**RHTO_04104 – Diamine N-acetyltransferase in Rhodotorula toruloides**

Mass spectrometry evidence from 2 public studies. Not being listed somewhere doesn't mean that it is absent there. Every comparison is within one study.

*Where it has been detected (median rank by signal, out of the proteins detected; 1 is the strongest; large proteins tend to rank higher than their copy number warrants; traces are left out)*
- cultured cells: no. 380 of 2800 (1 study)

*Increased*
- xylose vs glucose as sole carbon source, in Rhodotorula toruloides CBS 14 cells grown in batch bioreactor cultures under nitrogen limitation: 1.9× (n=3)

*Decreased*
- 168 h late stationary phase vs 48 h exponential phase, in Rhodotorula toruloides cells grown on xylose in batch bioreactors: quantified only in Reference 48 h (n=3)